## Cricetulus griseus I79_003120 (RNA-binding protein 28)

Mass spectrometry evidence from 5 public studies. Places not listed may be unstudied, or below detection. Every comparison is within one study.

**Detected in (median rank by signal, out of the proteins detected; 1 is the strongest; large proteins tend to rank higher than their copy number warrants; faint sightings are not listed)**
  CHO-K1GS cells — rank 560 of 4700 (1 study)
  CHO-K1 cells — rank 860 of 3700 (4 studies, 420 to 1400)

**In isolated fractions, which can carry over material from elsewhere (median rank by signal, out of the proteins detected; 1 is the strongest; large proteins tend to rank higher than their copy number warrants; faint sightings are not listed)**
  CHO cells, subcellular fractions pooled — rank 1300 of 4600 (1 study)